SEPTIN10 – Septin, Sus scrofa [A0A481C468]

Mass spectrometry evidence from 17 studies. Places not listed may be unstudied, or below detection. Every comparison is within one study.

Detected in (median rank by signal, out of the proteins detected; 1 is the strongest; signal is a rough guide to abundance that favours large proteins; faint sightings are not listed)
* sperm — no. 390 of 1700 (1 study)
* sperm — no. 550 of 1800 (1 study)
* cerebral cortex — no. 1100 of 4600 (1 study)
* pancreatic ductal organoids — no. 1500 of 8300 (1 study)
* caudate nucleus — no. 1200 of 5100 (1 study)
* lung — no. 1200 of 4600 (1 study)
* lung lower lobe — no. 1200 of 3200 (1 study)
* lung upper lobe — no. 1100 of 2900 (1 study)
* artery — no. 980 of 2100 (1 study)
* lung — no. 1400 of 4200 (2 studies, 810 to 2100)
* glomerulus — no. 860 of 1400 (1 study)
* airway leukocytes — no. 1200 of 2400 (1 study)
* longissimus dorsi muscle — no. 1900 of 5100 (1 study)
* pancreas — no. 2300 of 6500 (2 studies, 1600 to 3100)
* heart left ventricle — no. 2000 of 3500 (1 study)
* endometrium — no. 2600 of 5100 (1 study)
* anterior pituitary cells — no. 3100 of 6400 (1 study)
* liver — no. 3000 of 5600 (1 study)

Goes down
* longissimus dorsi muscle of large-body Lijiang pigs | 6 months vs 0 months old, large-body Lijiang pigs | 3.3-fold (n=3)
* longissimus dorsi muscle of small-body Lijiang pigs | 6 months vs 0 months old, small-body Lijiang pigs | 3.2-fold (n=3)